## Caenorhabditis elegans lmtr-3 – Late endosomal/lysosomal adaptor, Mapk (MAPK) and mToR (MTOR) activator homolog

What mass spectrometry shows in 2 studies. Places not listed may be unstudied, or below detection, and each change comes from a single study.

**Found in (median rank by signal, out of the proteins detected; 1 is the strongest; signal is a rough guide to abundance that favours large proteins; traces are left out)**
* intestine: rank 1400 of 2100 (1 study)

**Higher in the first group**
* adult day 12 vs adult day 2, both control RNAi [whole adult Caenorhabditis elegans worms fed E. coli HT115]: 1.7-fold (n=5)

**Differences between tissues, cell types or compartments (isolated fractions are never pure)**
* gonad vs intestine, single-worm tissue [Caenorhabditis elegans]: 6.2-fold lower (n=6)
* gonad vs intestine, tissue pooled from five worms [Caenorhabditis elegans]: 5.5-fold lower (n=4)